**Arabidopsis thaliana WRKY32 Probable WRKY transcription factor 32**

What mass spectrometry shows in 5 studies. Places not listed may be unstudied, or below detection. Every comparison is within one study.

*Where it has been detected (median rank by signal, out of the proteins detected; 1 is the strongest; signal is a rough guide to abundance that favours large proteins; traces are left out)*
dry seed [rank 1800 of 2800 (1 study)]
seed [rank 3500 of 7800 (1 study)]
seedling [rank 3800 of 5800 (1 study)]

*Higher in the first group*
Cvi-0 vs Col-0, imbibed seeds, polysomal fraction [seeds of Arabidopsis thaliana accession Cvi-0 vs seeds of Arabidopsis thaliana accession Col-0]: 3.8x (n=3)

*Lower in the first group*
imbibed (48 h) vs freshly harvested seeds, polysomal fraction [seeds of Arabidopsis thaliana accession Col-0]: 5.2x (n=3)

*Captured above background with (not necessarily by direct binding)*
5PCP-InsP5 bead pull-down vs control beads [shoots of 3-week-old Arabidopsis thaliana seedlings]: quantified only in InsP7 analog beads (n=2)